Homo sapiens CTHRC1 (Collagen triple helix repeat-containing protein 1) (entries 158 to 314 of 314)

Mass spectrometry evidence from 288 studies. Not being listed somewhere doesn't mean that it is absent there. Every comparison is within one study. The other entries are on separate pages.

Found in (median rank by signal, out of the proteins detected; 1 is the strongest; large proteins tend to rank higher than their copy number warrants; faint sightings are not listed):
NCI-H1975 cells  rank 5000 of 7900 (1 study)
embryonic stem cells  rank 5600 of 8900 (1 study)
NCI-H929 cells  rank 5600 of 8500 (1 study)
Huh7 cells  rank 5800 of 8500 (2 studies, 4800 to 6800)
HepG2 cells  rank 6000 of 8900 (2 studies, 5500 to 6600)
iPSC-derived macrophages  rank 6300 of 9100 (1 study)

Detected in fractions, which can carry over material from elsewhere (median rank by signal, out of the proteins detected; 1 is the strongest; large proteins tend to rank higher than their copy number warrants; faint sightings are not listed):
IMR-90 cells, soluble fraction  rank 37 of 7100 (1 study)
mesenchymal stromal cells, extracellular vesicles  rank 59 of 2200 (1 study)
adipose-derived stem cells, culture medium  rank 59 of 700 (1 study)
bone marrow mesenchymal stromal cells, culture medium  rank 120 of 1900 (1 study)
mesenchymal stem cells, culture medium  rank 110 of 950 (1 study)
adipose-derived mesenchymal stromal cells, culture medium  rank 140 of 880 (3 studies, 100 to 250)
dental pulp stem cells, culture medium  rank 230 of 2300 (1 study)
H1975 cells, culture medium  rank 120 of 640 (1 study)
pancreatic stellate cells, culture medium  rank 230 of 2100 (1 study)
glioblastoma cells, culture medium  rank 280 of 2300 (1 study)
dermis, salt-extractable matrix  rank 150 of 640 (1 study)
stem cells from human exfoliated deciduous teeth, culture medium  rank 280 of 2100 (1 study)
3D bone model, culture medium  rank 310 of 2300 (1 study)
amniotic mesenchymal stem cells, culture medium  rank 210 of 970 (1 study)
aorta, heparin cation exchange peak  rank 320 of 1900 (1 study)
fibroblasts, culture medium  rank 180 of 620 (1 study)
cancer-associated myofibroblasts, culture medium  rank 250 of 1000 (1 study)
adipocytes, culture medium  rank 360 of 1600 (1 study)
HS-5 cells, culture medium  rank 400 of 1900 (1 study)
colorectal cancer organoids, culture medium  rank 590 of 3700 (1 study)
engineered vascular tissue, ECM-enriched extract (guanidine)  rank 940 of 7800 (1 study)
cerebrospinal fluid, bead-enriched fraction  rank 430 of 1500 (1 study)
breast fibroblasts, extracellular vesicles  rank 530 of 1900 (1 study)
ASC52telo cells, extracellular vesicles  rank 780 of 3700 (1 study)
engineered vascular tissue, soluble extract  rank 1200 of 8100 (1 study)
fibroblasts, mitochondria  rank 680 of 2300 (1 study)
NLF cells, plasma membrane  rank 1100 of 4300 (1 study)
foreskin fibroblasts, cytoplasm  rank 1500 of 5900 (1 study)

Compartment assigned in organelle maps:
endoplasmic reticulum (UniProt gives secreted and extracellular space)  MRC-5 cells, fibroblasts, HFFF2 cells
nucleus (UniProt gives secreted and extracellular space)  NCI-H1975 cells, NCI-H2009 cells, NCI-H727 cells

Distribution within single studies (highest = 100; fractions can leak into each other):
thyroid cancer cells 100, skin cancer cell lines 46, pleura cancer cell lines 21, autonomic ganglia cancer cell lines 16, down to biliary tract cancer cell lines 6
HCC1569 cells 100, BT-549 cells 34, LCC2 cells 16, HCC1954 cells 14, down to MCF7 cells 12
MDA-MB-157 cells 100, SUM149PT cells 14, HCC38 cells 12, MCF7 cells 10, down to T47D cells 8
HCC1599 cells 100, BT-549 cells 30, HCC2157 cells 21, SUM185PE cells 13, down to MDA-MB-468 cells 11
foreskin fibroblasts 100, embryoid bodies 10, induced pluripotent stem cells 6
foreskin fibroblasts 100, embryoid bodies 96, embryonic stem cells 34
SH-4 cells 100, RPMI-7951 cells 38, SK-MEL-1 cells 23, A375 cells 22, down to SK-MEL-3 cells 1
NALM-16 cells 100, RPMI-8402 cells 92, SUP-B15 cells 62, TMD5 cells 45, down to P12-ICHIKAWA cells 4
COR-L24 cells 100, SU.86.86 cells 88, KYSE-270 cells 77, TT cells 2
stromal vascular fraction 100
LPS141 cells 100, SK-MEL-2 cells 68, NCI-H1975 cells 31, SK-MEL-147 cells 13, down to BLM cells 11
cancer-associated fibroblasts culture medium 100, lung cancer cell lines culture medium 43, colorectal cancer cell lines culture medium 40, pancreatic cancer cell lines culture medium 31
NCI-H1975 cells culture medium 100, NCI-H1437 cells culture medium 2, NCI-H23 cells culture medium 1
fractions of aorta: heparin cation exchange peak 100, whole extract 31, anion exchange late peak 11

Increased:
human A375 melanoma cells; gemcitabine (20 nM, 24 h) vs untreated: 2.4-fold (n=3)
angular gyrus of human brain, sarkosyl-insoluble fraction; Alzheimer's disease vs age-matched controls: 2.9-fold (n=44)
surgically resected breast tissue from patients with triple-negative breast cancer; triple-negative breast tumor vs matched adjacent non-tumor tissue: 4.1-fold (n=9)
primary human coronary artery endothelial cells cultured for 7 days; 1% O2 vs 20% O2 for 7 days: 1.8-fold (n=5)
embryoid bodies differentiated from human HS980 embryonic stem cells vs human HS980 embryonic stem cells; embryoid body differentiation vs undifferentiated stem cells: 2.7-fold (n=3)
human HCCLM3 hepatocellular carcinoma cells; TGFB1 (10 ng/mL, 48 h) vs untreated: quantified only in TGFB1 (n=3)
human Hep3B hepatoma cells with endogenous PNPLA3 (HiBiT-tagged); PNPLA3-I148M vs wild-type PNPLA3: 3.3-fold (n=8)
human Hep3B hepatoma cells with endogenous PNPLA3 (HiBiT-tagged); PNPLA3-I148M vs wild-type PNPLA3, both treated with oleic acid for 16 h: 2-fold (n=8)
human Hs578T breast cancer cells; CD44 siRNA knockdown vs control: 1.4-fold (n=3)
human iPSC-derived endothelial cells vs human induced pluripotent stem cells; iPSC-derived endothelial cells (day 21) vs undifferentiated iPSCs: quantified only in iEC (n=3)
culture medium of human kidney PDGFRβ+ mesenchymal cells; TGF-β1 (48 h) vs untreated: 1.4-fold (n=3)
culture medium of human kidney PDGFRβ+ mesenchymal cells; TGF-β1 (72 h) vs untreated: 1.6-fold (n=3)
culture medium of human kidney PDGFRβ+ mesenchymal cells; TGF-β1 (96 h) vs untreated: 1.5-fold (n=3)
primary human kidney proximal tubular epithelial cells (hTECs) expanded in culture; TGF-β for 48 h (samples labelled tgfb_1ug) vs untreated: 1.3-fold (n=3)
lung tissue of non-small cell lung cancer patients; lung tumor vs normal tumor-adjacent tissue: 4.9-fold (n=25)
cultured human lung microvascular endothelial cells; TNF (24 h) vs untreated: 2.3-fold (n=3)
early-stage non-small cell lung cancer tumours; squamous cell carcinoma vs adenocarcinoma: 1.3-fold (n=32)
human MM.1S multiple myeloma cells; pomalidomide (24 h) vs DMSO: 1.5-fold (n=2)
human MM.1S multiple myeloma cells; YKL-06-102 (24 h) vs DMSO: 1.5-fold (n=2)
primary human myotubes differentiated in culture from skeletal muscle myoblasts in serum-free medium; day 10 vs day 1 of differentiation, without IGF1: 1.6-fold (n=4)
primary human myotubes differentiated in culture from skeletal muscle myoblasts in serum-free medium; day 10 vs day 1 of differentiation, with IGF1: 2-fold (n=4)
conditioned medium of immortalized Duchenne muscular dystrophy human myotubes; TGFb1 (20 ng/ml, 5 h) vs untreated, both with control siRNA: 4.5-fold (n=3)
conditioned medium of immortalized Duchenne muscular dystrophy human myotubes; TGFb1 (20 ng/ml, 5 h) vs untreated, both with SETDB1 knockdown: 3.4-fold (n=3)
human PANC-1 pancreatic cancer cells; RMC-7977 (168 h) vs DMSO: 3.1-fold (n=3)
human PC3 prostate cancer cells vs human RWPE-1 benign prostate epithelial cells; PC3 prostate cancer cells vs benign RWPE-1 cells, both in MEM: quantified only in PC3 (n=3)
conditioned medium of placenta-derived mesenchymal stromal cells from human donors; IL-1β priming vs unprimed: 1.8-fold (n=3)
human SH-SY5Y neuroblastoma cells; FT671 vs DMSO, undifferentiated: quantified only in Undiff FT671 (n=3)
human SK-HEP-1 hepatocellular carcinoma cells; 3D culture vs 2D culture: 1.6-fold (n=4)
normal skin tissue adjacent to keloid scars from patients; keloid scar vs adjacent normal skin: 3.9-fold (n=6)
human SK-MEL-2 melanoma cells; CDS2 knockout vs control sgRNA: 1.8-fold (n=4)
human SK-N-BE2 neuroblastoma cells expressing Cas9; MPP8 knockout vs non-targeting control: quantified only in MPP8 knockout (n=3)

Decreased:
human A375 melanoma cells; BRAF inhibitor-resistant vs sensitive A375 cells: 4.6-fold (n=3)
human A375 melanoma cells; riboflavin-deficient vs 1 µM riboflavin medium, 144 h: 1.7-fold (n=5)
conditioned medium of human adipocytes differentiated in culture from adipose-derived stem cells; HSL siRNA knockdown vs control GFP siRNA: 1.6-fold (n=8)
albumin-depleted amniotic fluid from pregnant women; about 26 weeks vs about 20 weeks of gestation: 1.8-fold (n=7)
albumin-depleted amniotic fluid from pregnant women; about 31-33 weeks vs about 20 weeks of gestation: 2.3-fold (n=7)
amniotic fluid supernatant from human fetal pregnancies; myelomeningocele vs healthy fetuses: 1.7-fold (n=18)
extracellular vesicles isolated from human amniotic fluid; term vs second trimester gestation: 2.5-fold (n=6)
human ASC/TERT1 adipose-derived mesenchymal stem cells carrying an empty vector; osteogenic induction for 14 days vs growth medium (day 0), mock control cells: 2.2-fold (n=3)
human ASC/TERT1 adipose-derived mesenchymal stem cells carrying a control shRNA vector; osteogenic induction for 14 days vs growth medium (day 0), control shRNA cells: 2.7-fold (n=3)
high-abundance-protein-depleted serum from adult humans; COVID-19 patients vs healthy controls: 2.1-fold (n=7)
concentrated conditioned medium of human bone marrow-derived multipotent stromal cells cultured in serum-free medium; CHIR99021 plus IFN-gamma vs untreated: 1.7-fold (n=4)
cultured human bone marrow mesenchymal stem cells; anoxia vs 20% oxygen: 3.6-fold (n=3)
cultured human bone marrow mesenchymal stem cells; ischemia vs 20% oxygen: 3.3-fold (n=3)
cerebrospinal fluid from human patients; subarachnoid hemorrhage vs control: 2.1-fold (n=4)
adipocytes differentiated in culture from stromal vascular fraction cells of human subcutaneous adipose tissue; rosiglitazone vs solvent control: 2.9-fold (n=7)
human gingival fibroblasts cultured in vitro; HSV-1 infection 36 h vs 0 h: 2.6-fold (n=3)
human gingival fibroblasts cultured in vitro; HSV-1 infection 48 h vs 0 h: 3.3-fold (n=3)
human gingival fibroblasts cultured in vitro; HSV-1 infection 72 h vs 0 h: 3.5-fold (n=3)
human HCT116 colorectal cancer cells; BRG1 knockout after 8 months vs early time point: 1.8-fold (n=2)
human HFF-1 foreskin fibroblasts; HCMV infection (48 h) vs mock, in wild-type cells: 3.5-fold (n=4)
human HFF-1 foreskin fibroblasts; HCMV infection (72 h) vs mock, in wild-type cells: 4.3-fold (n=4)
human HFF-1 foreskin fibroblasts; HCMV infection (48 h) vs mock, in ZAP knockout cells: quantified only in KO mock 48h (n=4)
human HFF-1 foreskin fibroblasts; HCMV infection (72 h) vs mock, in ZAP knockout cells: quantified only in KO mock 72h (n=4)
human HFF-1 foreskin fibroblast cells; monkeypox virus infection (24 h) vs mock infection (24 h): quantified only in mock 24 h (n=5)
NP-40-soluble fraction of human IMR90 lung fibroblasts; replicative senescent vs proliferative: 3.4-fold (n=4)
NP-40-soluble fraction of human IMR90 lung fibroblasts; replicative senescent vs proliferative, both ATP-supplemented: 3.1-fold (n=4)
total lysate of human IMR90 lung fibroblasts; replicative senescent vs proliferative: 2.8-fold (n=4)
proliferative early-passage human IMR90 lung fibroblasts; Inflachromene (5 days) vs untreated: 3.2-fold (n=3)
proliferative early-passage human IMR90 lung fibroblasts; hydrogen peroxide (2 h, lysed 24 h later) vs untreated: 2.3-fold (n=3)
human IMR90 lung fibroblasts; replicative senescence vs proliferative cells: 2.6-fold (n=4)
human IMR90 lung fibroblasts; replicative senescence vs proliferative: 2.5-fold (n=4)
human IMR90 lung fibroblasts; replicative senescence vs proliferative, both treated with 8 uM Bortezomib for 4 h: 2.5-fold (n=4)
human induced pluripotent stem cells 201B7 vs human dermal fibroblasts HDF1388 in culture; iPSC 201B7 vs parental dermal fibroblasts: quantified only in Fibroblasts (n=3)
infrarenal abdominal aorta tissue from human adults; aneurysm tissue without thrombus vs control aorta: 2.7-fold (n=5)
human JMSU1 bladder cancer cells; erdafitinib-resistant vs parental: 2-fold (n=3)
fresh-frozen tumour tissue from patients with liver or bile duct cancers; hepatocellular carcinoma vs intrahepatic cholangiocarcinoma on normal liver: 20-fold (n=6)
human MO3.13 oligodendroglial cell line; PMA (96 h) vs untreated: 1.9-fold (n=3)
human MO3.13 oligodendroglial cell line; PMA vs untreated: 2-fold (n=3)
human MRC-5 lung fibroblast cells; baicalein vs control, both stimulated with TGF-β1: 1.8-fold (n=3)
primary human myotubes differentiated in culture from skeletal muscle myoblasts in serum-free medium; IGF1 supplementation vs none, day 1 of differentiation: 1.8-fold (n=4)
primary human myotubes differentiated in culture from skeletal muscle myoblasts in serum-free medium; IGF1 supplementation vs none, day 3 of differentiation: 1.7-fold (n=4)
primary human myotubes differentiated in culture from skeletal muscle myoblasts in serum-free medium; IGF1 supplementation vs none, day 5 of differentiation: 1.7-fold (n=4)
primary human myotubes differentiated in culture from skeletal muscle myoblasts in serum-free medium; IGF1 supplementation vs none, day 7 of differentiation: 1.5-fold (n=4); this study has 2 more such comparisons
human PSN1 pancreatic cancer cells; JNJ-64619178 plus indisulam (96 h) vs DMSO: 3-fold (n=8)
human induced pluripotent stem cell-derived retinal pigment epithelium monolayers; 12 h after enzymatic dissociation vs undissociated monolayer: 1.4-fold (n=3)
in vitro differentiated human SGBS adipocytes; rosiglitazone vs DMSO (4 days): 1.6-fold (n=4)
in vitro differentiated human SGBS adipocytes; 10 µM TBBPS vs DMSO (4 days): 1.7-fold (n=4)
in vitro differentiated human SGBS adipocytes; rosiglitazone vs DMSO (8 days): 2.1-fold (n=3)
human SH-SY5Y neuroblastoma cells; retinoic acid then retinoic acid plus TPA in 3% FBS for 6 days vs undifferentiated: 2.9-fold (n=3)
human SH-SY5Y neuroblastoma cells; differentiation for 10 days vs undifferentiated, wild type: 10-fold (n=3)
full-thickness skin biopsies from leg wounds of healthy older adults; 2 days after wounding vs 1 day after wounding: 1.6-fold (n=14)
full-thickness skin biopsies from leg wounds of healthy older adults; 7 days after wounding vs 1 day after wounding: 1.7-fold (n=14)
human SK-N-SH neuroblastoma cells; Japanese encephalitis virus infection vs mock: 4.1-fold (n=3)
human SK-N-SH neuroblastoma cells; West Nile virus infection vs mock: 2.5-fold (n=3)
human umbilical vein endothelial cells (HUVEC) cultured under flow or static conditions; laminar shear stress vs static: 2.5-fold (n=4)
human umbilical vein endothelial cells (HUVEC) cultured under flow or static conditions; laminar vs oscillatory shear stress: 2.8-fold (n=4)
human WI-38 fibroblast cells; aging vs control: 1.7-fold

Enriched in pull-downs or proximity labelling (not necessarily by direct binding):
newly synthesized proteins enriched by click chemistry from culture medium of human A375 melanoma cells; AHA-labeled newly synthesized protein enrichment vs methionine-only negative control, both untreated: quantified only in AHA control (n=4)
human cerebrospinal fluid peptides in the flow-through of mixed-mode anion exchange glycopeptide enrichment; nanoparticle set A enrichment vs no nanoparticles: 6.9-fold (n=2)
streptavidin pull-downs of biotinylated proteins from human MRC-5/hTERT lung fibroblasts expressing TurboID fusions; IFNAR1-TurboID vs Lyn11-GFP-TurboID, both with IFN-α2 for 60 min: quantified only in IFNAR1 60 min (n=3)
streptavidin pull-downs of newly synthesized extracellular matrix proteins from human NCI-H358 lung carcinoma cell tumoroids; Ac4GalNAz-labelled pull-down vs vehicle (DMSO) pull-down: quantified only in tumoroid Ac4GalNAz (n=4)

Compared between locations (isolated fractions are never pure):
Homo sapiens; embryonal carcinoma cells vs foreskin fibroblasts: quantified only in Fibroblasts (n=3)
Homo sapiens culture medium; amniotic mesenchymal stem cell medium vs amniotic epithelial cell medium: 7.8-fold higher (n=3)
Homo sapiens; blood outgrowth endothelial cells vs umbilical vein endothelial cells, both untreated: 12-fold higher (n=3)
Homo sapiens; cancer-associated fibroblasts vs cancer cell lines: 25-fold higher (n=3)
Homo sapiens; cultured fibroblasts vs cultured keratinocytes: quantified only in fibroblasts (n=5)
Homo sapiens; embryonic stem cells vs foreskin fibroblasts: quantified only in Fibroblasts (n=3)
Homo sapiens; fibroblastic focus vs adjacent alveoli: quantified only in Fibroblastic focus (n=6)
Homo sapiens; fibroblasts vs iPSCs: 15-fold higher (n=3)
Homo sapiens; foreskin fibroblasts vs HS980 embryonic stem cells: 2.9-fold higher (n=3)
Homo sapiens foreskin fibroblasts; nuclear vs cytoplasmic fraction, mock-infected: 4.8-fold lower (n=3)
Homo sapiens; immortalized HCMEC/D3 cells vs primary HBMVEC: 1.9-fold lower (n=3)
serum-free conditioned medium of human MRC5 lung fibroblasts; extracellular vesicle fraction vs soluble factor fraction: 2.8-fold lower (n=5)
Homo sapiens; stroma vs tumor epithelium: 8.3-fold higher (n=15)
Homo sapiens; subacromial bursa vs supraspinatus tendon: 3.3-fold lower (n=7)
Homo sapiens; whole adipose tissue vs stromal vascular fraction: quantified only in Stromal vascular fraction (n=7)